I79_010564 (Microtubule-associated protein 1B) in Cricetulus griseus

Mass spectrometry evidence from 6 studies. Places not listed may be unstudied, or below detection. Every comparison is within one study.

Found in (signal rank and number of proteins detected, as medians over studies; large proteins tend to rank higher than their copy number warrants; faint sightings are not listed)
- CHO-K1GS cells | #380 of 4700 (1 study)
- CHO-K1 cells | #310 of 3000 (5 studies, 51 to 700)

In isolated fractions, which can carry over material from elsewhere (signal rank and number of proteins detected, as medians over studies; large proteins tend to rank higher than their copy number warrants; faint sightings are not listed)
- CHO cells, subcellular fractions pooled | #410 of 4600 (1 study)

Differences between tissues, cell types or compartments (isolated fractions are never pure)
- Cricetulus griseus CHO-K1 cells | small extracellular vesicles vs microvesicles, late death phase | quantified only in EV late death (n=2)